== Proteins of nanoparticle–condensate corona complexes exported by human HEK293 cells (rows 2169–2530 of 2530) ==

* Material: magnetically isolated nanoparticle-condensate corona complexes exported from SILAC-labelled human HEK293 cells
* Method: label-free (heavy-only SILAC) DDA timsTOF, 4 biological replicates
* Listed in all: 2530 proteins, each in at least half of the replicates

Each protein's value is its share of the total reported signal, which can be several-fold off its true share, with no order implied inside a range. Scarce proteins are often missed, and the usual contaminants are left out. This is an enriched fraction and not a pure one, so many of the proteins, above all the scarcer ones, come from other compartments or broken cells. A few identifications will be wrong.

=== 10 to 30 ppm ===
* ABCE1 [P61221]; annotated in: cytoplasm and mitochondrion
* ABI2 [Q9NYB9]; annotated in: cytoplasm and nucleus
* ACAT2 [Q9BWD1]; annotated in: cytoplasm and cytosol
* AKAP1 [Q92667]; annotated in: mitochondrion
* AKAP8 [O43823]; annotated in: nucleus and nucleolus
* AKAP9 [Q99996]; annotated in: Golgi and cytoplasm
* AMFR [Q9UKV5]; annotated in: endoplasmic reticulum
* ANAPC5 [Q9UJX4]; annotated in: nucleus and cytoplasm
* ANKRD17 [O75179]; annotated in: cytoplasm and nucleus
* AP3B1 [O00203]; annotated in: cytoplasmic vesicle and clathrin-coated vesicle membrane
* APPL2 [Q8NEU8]; annotated in: early endosome membrane and nucleus
* ARL3 [P36405]; annotated in: Golgi and cytoplasm
* ARMCX3 [Q9UH62]; annotated in: mitochondrion and cytoplasm
* ATAD2 [Q6PL18]; annotated in: nucleus
* ATP2C1 [P98194]; annotated in: Golgi
* ATP6V1F [Q16864]; annotated in: cytoplasmic vesicle and secretory vesicle
* ATRX [P46100]; annotated in: nucleus and chromosome
* B2M [P61769]; annotated in: secreted and cell surface
* BACC1 [Q8IXM2]; annotated in: nucleus
* BMI1 [P35226]; annotated in: nucleus and cytoplasm
* BNIP1 [Q12981]; annotated in: endoplasmic reticulum and mitochondrion
* BTN2A1 [Q7KYR7]; annotated in: membrane
* BYSL [Q13895]; annotated in: cytoplasm and nucleus
* BZW1 [Q7L1Q6]
* C8orf33 [Q9H7E9]
* CCDC134 [Q9H6E4]; annotated in: endoplasmic reticulum and secreted
* CCNL1 [Q9UK58]; annotated in: nucleus and nucleoplasm
* CCZ1B/CCZ1 [P86790]; annotated in: lysosome
* CD109 [Q6YHK3]; annotated in: cell membrane
* CDC73 [Q6P1J9]; annotated in: nucleus
* CDCA8 [Q53HL2]; annotated in: nucleus and nucleolus
* CENPE [Q02224]; annotated in: chromosome and centromere
* CENPF [P49454]; annotated in: cytoplasm and perinuclear region
* CERS2 [Q96G23]; annotated in: endoplasmic reticulum
* CHAF1A [Q13111]; annotated in: nucleus
* CKMT1A [P12532]; annotated in: mitochondrion
* CLK1/CLK4 [P49759]; annotated in: nucleus
* CSTB [P04080]; annotated in: cytoplasm and nucleus
* CTPS2 [Q9NRF8]
* CTR9 [Q6PD62]; annotated in: nucleus
* CUX1 [P39880]; annotated in: nucleus
* CWC22 [Q9HCG8]; annotated in: nucleus
* CWC25 [Q9NXE8]; annotated in: nucleus
* DAZAP1 [Q96EP5]; annotated in: cytoplasm and nucleus
* DBT [P11182]; annotated in: mitochondrion
* DCAF13 [Q9NV06]; annotated in: nucleus and nucleolus
* DDAH1 [O94760]
* DDX49 [Q9Y6V7]; annotated in: nucleus and nucleolus
* DIABLO [Q9NR28]; annotated in: mitochondrion and cytoplasm
* DMAP1 [Q9NPF5]; annotated in: nucleus and cytoplasm
* DTYMK [P23919]
* ECHDC1 [Q9NTX5]; annotated in: cytoplasm and cytosol
* EIF2A [Q9BY44]
* EIF2B3 [Q9NR50]; annotated in: cytoplasm and cytosol
* EIF2B4 [Q9UI10]; annotated in: cytoplasm and cytosol
* EIF3D [O15371]; annotated in: cytoplasm
* EIF4ENIF1 [Q9NRA8]; annotated in: cytoplasm and p-body
* ELP1 [O95163]; annotated in: cytoplasm and nucleus
* EMILIN3 [Q9NT22]; annotated in: secreted and extracellular space
* ENPP1 [P22413]; annotated in: cell membrane and basolateral cell membrane
* ENPP4 [Q9Y6X5]; annotated in: cell membrane
* EPB41L5 [Q9HCM4]; annotated in: cytoplasm and cell junction
* EPN1/EPN3 [Q9Y6I3]; annotated in: cytoplasm and cell membrane
* ERCC6L [Q2NKX8]; annotated in: chromosome and centromere
* ERGIC1 [Q969X5]; annotated in: endoplasmic reticulum and Golgi
* ERLEC1 [Q96DZ1]; annotated in: endoplasmic reticulum
* EXD2 [Q9NVH0]; annotated in: mitochondrion and nucleus
* EXOC1 [Q9NV70]; annotated in: midbody and midbody ring
* EXOC3 [O60645]; annotated in: cytoplasm and perinuclear region
* EXOC4 [Q96A65]; annotated in: midbody and midbody ring
* EXOC6 [Q8TAG9]; annotated in: cytoplasm and perinuclear region
* EXOSC7 [Q15024]; annotated in: nucleus and nucleolus
* EZH2 [Q15910]; annotated in: nucleus
* FAM20B [O75063]; annotated in: Golgi
* FARP2 [O94887]
* FASTKD5 [Q7L8L6]; annotated in: mitochondrion
* FBXL20 [Q96IG2]; annotated in: cytoplasm
* FKBP5 [Q13451]; annotated in: cytoplasm and nucleus
* FNDC3A [Q9Y2H6]; annotated in: Golgi
* FUBP1 [Q96AE4]; annotated in: nucleus
* GAA [P10253]; annotated in: lysosome
* GAK [O14976]; annotated in: cytoplasm and perinuclear region
* GARS1 [P41250]; annotated in: cytoplasm and cell projection
* GATD3 [P0DPI2]; annotated in: mitochondrion
* GCLM [P48507]
* GFM2 [Q969S9]; annotated in: mitochondrion
* GORASP2 [Q9H8Y8]; annotated in: Golgi and endoplasmic reticulum
* GPT2 [Q8TD30]
* GPX8 [Q8TED1]; annotated in: membrane
* GRB2 [P62993]; annotated in: nucleus and cytoplasm
* GRK6 [P43250]; annotated in: membrane
* GTF2B [Q00403]; annotated in: nucleus and chromosome
* GTF3C4 [Q9UKN8]; annotated in: nucleus
* HAUS5 [O94927]; annotated in: cytoplasm and cytoskeleton
* HDGF [P51858]; annotated in: nucleus and cytoplasm
* HECTD1 [Q9ULT8]
* HERC2 [O95714]; annotated in: cytoplasm and cytoskeleton
* HINT3 [Q9NQE9]; annotated in: cytoplasm and nucleus
* HMGA2 [P52926]; annotated in: nucleus
* HOOK1 [Q9UJC3]; annotated in: cytoplasm and cytoskeleton
* HSDL1 [Q3SXM5]; annotated in: mitochondrion
* HSPA13 [P48723]; annotated in: microsome and endoplasmic reticulum
* HTATSF1 [O43719]; annotated in: nucleus and chromosome
* IBA57 [Q5T440]; annotated in: mitochondrion
* INCENP [Q9NQS7]; annotated in: nucleus and chromosome
* IPO9 [Q96P70]; annotated in: cytoplasm and nucleus
* IQGAP3 [Q86VI3]
* ITM2B [Q9Y287]; annotated in: Golgi and cell membrane
* ITPR2 [Q14571]; annotated in: endoplasmic reticulum and cytoplasmic vesicle
* JAK1 [P23458]; annotated in: endomembrane system
* KIAA2013 [Q8IYS2]; annotated in: membrane
* KIF1A [A0A6Q8PGW8]
* KIF2C [Q99661]; annotated in: cytoplasm and cytoskeleton
* KPNA3 [O00505]; annotated in: cytoplasm and nucleus
* LGALS8 [O00214]; annotated in: cytoplasmic vesicle and cytoplasm
* LIMA1 [Q9UHB6]; annotated in: cytoplasm and cell junction
* LRRFIP1 [Q32MZ4]; annotated in: nucleus and cytoplasm
* LTBP3 [Q9NS15]; annotated in: secreted and extracellular space
* MANF [P55145]; annotated in: secreted and endoplasmic reticulum
* MAP4K4/MINK1 [O95819]; annotated in: cytoplasm
* MAP7D1 [Q3KQU3]; annotated in: cytoplasm and cytoskeleton
* MARK2 [Q7KZI7]; annotated in: cell membrane and cytoplasm
* MAU2 [Q9Y6X3]; annotated in: nucleus and nucleoplasm
* METAP2 [P50579]; annotated in: cytoplasm
* MLLT1 [Q03111]; annotated in: nucleus
* MLYCD [O95822]; annotated in: cytoplasm and mitochondrion
* MPHOSPH8 [Q99549]; annotated in: nucleus and chromosome
* MPP1 [Q00013]; annotated in: cell membrane and cell projection
* MPST [P25325]; annotated in: cytoplasm and mitochondrion
* MRM3 [Q9HC36]; annotated in: mitochondrion
* MRPL14 [Q6P1L8]; annotated in: mitochondrion
* MRPL21 [Q7Z2W9]; annotated in: mitochondrion
* MRPL55 [Q7Z7F7]; annotated in: mitochondrion
* MRPS18A [Q9NVS2]; annotated in: mitochondrion
* MRPS21 [P82921]; annotated in: mitochondrion
* MTFR1L [Q9H019]; annotated in: mitochondrion
* MTOR [P42345]; annotated in: lysosome and endoplasmic reticulum
* NAA40 [Q86UY6]; annotated in: cytoplasm and nucleus
* NCAPD3 [P42695]; annotated in: nucleus
* NCEH1 [Q6PIU2]; annotated in: cell membrane and microsome
* NEMP1 [O14524]; annotated in: nucleus
* NGDN [Q8NEJ9]; annotated in: nucleus and nucleolus
* NID1 [P14543]; annotated in: secreted and extracellular space
* NIPBL [Q6KC79]; annotated in: nucleus and chromosome
* NKAP/NKAPL [Q8N5F7]; annotated in: nucleus
* NOC3L [Q8WTT2]; annotated in: nucleus and nucleolus
* NOL6 [Q9H6R4]; annotated in: nucleus and nucleolus
* NOL9 [Q5SY16]; annotated in: nucleus and nucleolus
* NOP9 [Q86U38]
* NOTCH2 [Q04721]; annotated in: cell membrane and nucleus
* NR3C1 [P04150]; annotated in: cytoplasm and nucleus
* NUCKS1 [Q9H1E3]; annotated in: nucleus and chromosome
* NUP160 [Q12769]; annotated in: nucleus and nuclear pore complex
* NUP50 [Q9UKX7]; annotated in: nucleus and nuclear pore complex
* NUP58 [Q9BVL2]; annotated in: nucleus and nuclear pore complex
* ORC5 [O43913]; annotated in: nucleus and chromosome
* OSBPL3 [Q9H4L5]; annotated in: endoplasmic reticulum and cytoplasm
* OXSR1 [O95747]; annotated in: cytoplasm
* PACSIN2 [Q9UNF0]; annotated in: cytoplasm and cytoskeleton
* PCID2 [Q5JVF3]; annotated in: cytoplasm and nucleus
* PDF [Q9HBH1]; annotated in: mitochondrion
* PDK2 [Q15119]; annotated in: mitochondrion
* PDLIM5 [Q96HC4]; annotated in: postsynaptic density and presynapse
* PEX6 [Q13608]; annotated in: cytoplasm and cytosol
* PGM1 [P36871]; annotated in: cytoplasm
* PIK3C2A [O00443]; annotated in: cell membrane and cytoplasmic vesicle
* PIP4K2C [Q8TBX8]; annotated in: endoplasmic reticulum and cytoplasm
* PLCG2 [P16885]; annotated in: membrane raft
* PNISR [Q8TF01]; annotated in: nucleus
* POLR1G [O15446]; annotated in: nucleus and nucleolus
* POLR2B [P30876]; annotated in: nucleus
* POLR2E [P19388]; annotated in: nucleus and nucleolus
* PPP6R3 [Q5H9R7]; annotated in: cytoplasm and nucleus
* PRKCI [P41743]; annotated in: cytoplasm and membrane
* PRKD2/CDKL1 [Q9BZL6]; annotated in: cytoplasm and cell membrane
* PRPF3 [O43395]; annotated in: nucleus
* PRPS1 [P60891]
* PTDSS2 [Q9BVG9]; annotated in: endoplasmic reticulum
* PTP4A1 [Q93096]; annotated in: cell membrane and early endosome
* PTPN13 [Q12923]; annotated in: cytoplasm and cytoskeleton
* PTPN9 [P43378]; annotated in: cytoplasm
* PXDN [Q92626]; annotated in: secreted and extracellular space
* RAB4B [F6SQB9]
* RAB5B [P61020]; annotated in: cell membrane and early endosome membrane
* RANBP9 [Q96S59]; annotated in: cytoplasm and nucleus
* RBBP6 [Q7Z6E9]; annotated in: nucleus and nucleolus
* RBM34 [P42696]; annotated in: nucleus and nucleolus
* RFC3 [P40938]; annotated in: nucleus
* RIC8A [Q9NPQ8]; annotated in: cytoplasm and cell cortex
* RIOK1 [Q9BRS2]; annotated in: cytoplasm and cytosol
* RNF149 [Q8NC42]; annotated in: membrane
* RNF20 [Q5VTR2]; annotated in: nucleus
* RNPEP [Q9H4A4]; annotated in: secreted
* ROCK2/ROCK1 [O75116]; annotated in: cytoplasm and cell membrane
* RPF1 [Q9H9Y2]; annotated in: nucleus and nucleolus
* RPL35A [P18077]; annotated in: cytoplasm
* RPRD1A [Q96P16]; annotated in: nucleus
* RPS6KB1 [P23443]; annotated in: synapse and synaptosome
* RPS6KB2 [Q9UBS0]; annotated in: cytoplasm and nucleus
* RRM2 [P31350]; annotated in: cytoplasm and nucleus
* RRP9 [O43818]; annotated in: nucleus and nucleolus
* RSRC2 [Q7L4I2]
* RTF1 [Q92541]; annotated in: nucleus and nucleoplasm
* RTKN [Q9BST9]
* SARM1 [Q6SZW1]; annotated in: cytoplasm and cell projection
* SARS1 [P49591]; annotated in: cytoplasm and nucleus
* SCAF11 [Q99590]; annotated in: nucleus
* SCYL1 [Q96KG9]; annotated in: cytoplasm and cytoskeleton
* SDF4 [Q9BRK5]; annotated in: Golgi and cytoplasm
* SEC23B [Q15437]; annotated in: cytoplasmic vesicle and copii-coated vesicle membrane
* SEC24B [O95487]; annotated in: cytoplasmic vesicle and copii-coated vesicle membrane
* SEC31A [O94979]; annotated in: cytoplasm and cytoplasmic vesicle
* SEC62 [Q99442]; annotated in: endoplasmic reticulum
* SEMA3D [O95025]; annotated in: secreted
* SENP3 [Q9H4L4]; annotated in: nucleus and nucleolus
* SERPINB6 [P35237]; annotated in: cytoplasm
* SH3GL1 [Q99961]; annotated in: cytoplasm and early endosome membrane
* SIN3A [Q96ST3]; annotated in: nucleus and nucleolus
* SLC12A7 [Q9Y666]; annotated in: cell membrane
* SLC5A6 [Q9Y289]; annotated in: cell membrane and apical cell membrane
* SLC6A8 [P48029]; annotated in: cell membrane and apical cell membrane
* SLMAP [A0A994J5K5]
* SMARCA2 [P51531]; annotated in: nucleus
* SMNDC1 [O75940]; annotated in: nucleus and cajal body
* SMOC1 [Q9H4F8]; annotated in: secreted and extracellular space
* SNRNP40 [Q96DI7]; annotated in: nucleus
* SNX27 [Q96L92]; annotated in: early endosome membrane and cytoplasm
* SOD2 [P04179]; annotated in: mitochondrion
* SPATS2 [Q86XZ4]; annotated in: cytoplasm
* SPINT1 [O43278]; annotated in: secreted and cytoplasm
* SPINT2 [O43291]; annotated in: cell membrane and cytoplasm
* SPNS1 [Q9H2V7]; annotated in: lysosome and mitochondrion
* SRM [P19623]
* STAG2 [Q8N3U4]; annotated in: nucleus and chromosome
* STARD3NL [O95772]; annotated in: late endosome membrane
* STX17 [P56962]; annotated in: endoplasmic reticulum and smooth endoplasmic reticulum membrane
* SUN1 [O94901]; annotated in: nucleus
* SURF2 [Q15527]
* SUZ12 [Q15022]; annotated in: nucleus
* SVIL [O95425]; annotated in: cell membrane and cytoplasm
* SYNJ2BP [P57105]; annotated in: mitochondrion
* TBCE [Q15813]; annotated in: cytoplasm and cytoskeleton
* TES [Q9UGI8]; annotated in: cytoplasm and cell junction
* THOC7 [Q6I9Y2]; annotated in: cytoplasm and nucleus
* TIMM29 [Q9BSF4]; annotated in: mitochondrion
* TMEM259 [Q4ZIN3]; annotated in: endoplasmic reticulum
* TMEM41A [Q96HV5]; annotated in: membrane
* TMEM9 [Q9P0T7]; annotated in: lysosome and late endosome membrane
* TMF1 [P82094]; annotated in: cytoplasm and nucleus
* TMUB1 [Q9BVT8]; annotated in: membrane and postsynaptic cell membrane
* TOMM34 [Q15785]; annotated in: cytoplasm and mitochondrion
* TRIM26 [Q12899]; annotated in: cytoplasm and nucleus
* TRIM4 [Q9C037]; annotated in: cytoplasm
* TRMU [O75648]; annotated in: mitochondrion
* TSN [Q15631]; annotated in: cytoplasm and nucleus
* TYSND1 [Q2T9J0]; annotated in: peroxisome
* UBA6 [A0AVT1]
* UTP14A [Q9BVJ6]; annotated in: nucleus and nucleolus
* UTP15 [Q8TED0]; annotated in: nucleus and nucleolus
* UTP3 [Q9NQZ2]; annotated in: nucleus and nucleolus
* UTP6 [Q9NYH9]; annotated in: nucleus and nucleolus
* VPS13C [Q709C8]; annotated in: mitochondrion and lipid droplet
* VWA8 [A3KMH1]; annotated in: mitochondrion and peroxisome
* WASHC2C [Q9Y4E1]; annotated in: early endosome membrane and cell membrane
* WDR43 [Q15061]; annotated in: nucleus and nucleolus
* WDR6 [Q9NNW5]; annotated in: cytoplasm
* WDR74 [Q6RFH5]; annotated in: nucleus and nucleolus
* WLS [Q5T9L3]; annotated in: Golgi and cytoplasmic vesicle membrane
* WNT11 [O96014]; annotated in: secreted and extracellular space
* XRN1 [Q8IZH2]; annotated in: cytoplasm
* YIPF3 [Q9GZM5]; annotated in: cell membrane and cytoplasm
* ZC3H11A [O75152]; annotated in: nucleus
* ZFPL1 [O95159]; annotated in: Golgi
* ZNF428 [Q96B54]
* ZNF711 [Q9Y462]; annotated in: nucleus

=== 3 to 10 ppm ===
* AAR2 [Q9Y312]
* ADGRE5 [P48960]; annotated in: cell membrane and secreted
* ADNP [Q9H2P0]; annotated in: nucleus and chromosome
* ANO10 [Q9NW15]; annotated in: cell membrane
* APEX1 [P27695]; annotated in: nucleus and nucleolus
* ARAF [P10398]
* ARHGAP35 [Q9NRY4]; annotated in: cytoplasm and cytoskeleton
* ATG4B [Q9Y4P1]; annotated in: cytoplasm and cytosol
* ATL3 [Q6DD88]; annotated in: endoplasmic reticulum
* ATP7A [Q04656]; annotated in: Golgi and cell membrane
* CARMIL1 [Q5VZK9]; annotated in: cytoplasm and cytoskeleton
* CCDC86 [Q9H6F5]; annotated in: nucleus and chromosome
* CCNB1 [P14635]; annotated in: cytoplasm and nucleus
* CEP55 [Q53EZ4]; annotated in: cytoplasm and cytoskeleton
* CLASP2 [O75122]; annotated in: cytoplasm and cytoskeleton
* CLGN [O14967]; annotated in: endoplasmic reticulum
* COL6A1 [P12109]; annotated in: secreted and extracellular space
* CRNKL1 [Q9BZJ0]; annotated in: nucleus
* CTBP2 [P56545]; annotated in: nucleus and synapse
* CTNNBL1 [Q8WYA6]; annotated in: nucleus and cytoplasm
* DDX50 [Q9BQ39]; annotated in: nucleus and nucleolus
* DRG2 [P55039]; annotated in: nucleus and cytoplasm
* ENAH [Q8N8S7]; annotated in: cytoplasm and cytoskeleton
* ERG28 [Q9UKR5]; annotated in: endoplasmic reticulum
* EXOC2 [Q96KP1]; annotated in: midbody and midbody ring
* EXOC5 [O00471]; annotated in: cytoplasm and midbody
* EXOSC9 [Q06265]; annotated in: cytoplasm and nucleus
* FAM91A1 [Q658Y4]; annotated in: Golgi and cytoplasmic vesicle
* FANCD2 [Q9BXW9]; annotated in: nucleus
* GET4 [Q7L5D6]; annotated in: cytoplasm and cytosol
* HEATR3 [Q7Z4Q2]
* LARP4 [Q71RC2]; annotated in: cytoplasm and stress granule
* LRRC8C [Q8TDW0]; annotated in: cell membrane and endoplasmic reticulum
* LSM14B [Q9BX40]; annotated in: cytoplasm and cytoplasmic ribonucleoprotein granule
* MBD1 [Q9UIS9]; annotated in: nucleus and chromosome
* MRPS26 [Q9BYN8]; annotated in: mitochondrion
* MTREX [P42285]; annotated in: nucleus and nucleoplasm
* NAA10 [P41227]; annotated in: cytoplasm and nucleus
* NAMPT [P43490]; annotated in: nucleus and cytoplasm
* NDUFV3 [P56181]; annotated in: mitochondrion
* NIPSNAP3A [Q9UFN0]; annotated in: cytoplasm and cytosol
* NOC4L [Q9BVI4]; annotated in: nucleus and nucleolus
* NOL11 [Q9H8H0]; annotated in: nucleus and nucleolus
* OGFOD3 [Q6PK18]; annotated in: membrane
* OTUD4 [Q01804]; annotated in: cytoplasm and nucleus
* PALM [O75781]; annotated in: cell membrane and cell projection
* PEPD [P12955]
* PHF14 [O94880]; annotated in: nucleus and chromosome
* POLR2H [P52434]; annotated in: nucleus and nucleolus
* PSMA1 [P25786]; annotated in: cytoplasm and nucleus
* RAB11FIP1/RAB11FIP2 [Q6WKZ4]; annotated in: recycling endosome and cytoplasmic vesicle
* RAB24 [Q969Q5]; annotated in: cytoplasm and cytosol
* RBM4 [Q9BWF3]; annotated in: nucleus and nucleolus
* RFC1 [P35251]; annotated in: nucleus
* RPLP1 [P05386]
* SCFD2 [Q8WU76]
* SEC23A [Q15436]; annotated in: cytoplasmic vesicle and copii-coated vesicle membrane
* SEPTIN11 [Q9NVA2]; annotated in: cytoplasm and cytoskeleton
* SPECC1 [Q5M775]; annotated in: nucleus and membrane
* STIM2 [Q9P246]; annotated in: endoplasmic reticulum
* STRN4/STRN3 [Q9NRL3]; annotated in: cytoplasm
* TCTN3 [Q6NUS6]; annotated in: membrane
* TFB1M [Q8WVM0]; annotated in: mitochondrion
* THOC5 [Q13769]; annotated in: nucleus and cytoplasm
* TM9SF4 [Q92544]; annotated in: membrane and Golgi
* TNC [P24821]; annotated in: secreted and extracellular space
* TOP3B [O95985]
* TRIM27 [P14373]; annotated in: nucleus and cytoplasm
* TRIM32 [Q13049]; annotated in: cytoplasm and mitochondrion
* TXNRD2 [Q9NNW7]; annotated in: mitochondrion
* UQCC2 [Q9BRT2]; annotated in: mitochondrion
* USP11 [P51784]; annotated in: nucleus and cytoplasm
* UTP11 [Q9Y3A2]; annotated in: nucleus and nucleolus
* UTP20 [O75691]; annotated in: nucleus and nucleolus
* XXYLT1 [Q8NBI6]; annotated in: endoplasmic reticulum
* YLPM1 [P49750]; annotated in: nucleus
* ZNF280C [Q8ND82]; annotated in: nucleus
* ZNF579 [Q8NAF0]; annotated in: nucleus

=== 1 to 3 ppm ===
* GXYLT1 [Q4G148]; annotated in: membrane
* HABP4 [Q5JVS0]; annotated in: nucleus and cytoplasm
* LPCAT2 [Q7L5N7]; annotated in: endoplasmic reticulum and Golgi
* SNAPIN [O95295]; annotated in: membrane and cytoplasm
* TRMT1L [Q7Z2T5]; annotated in: nucleus and nucleolus
* ZRSR2P1/ZRSR2 [Q15695]; annotated in: nucleus

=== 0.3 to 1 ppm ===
* CPE [P16870]; annotated in: cytoplasmic vesicle and secretory vesicle
* ICMT [O60725]; annotated in: endoplasmic reticulum
* KIF21A [Q7Z4S6]; annotated in: cytoplasm and cytoskeleton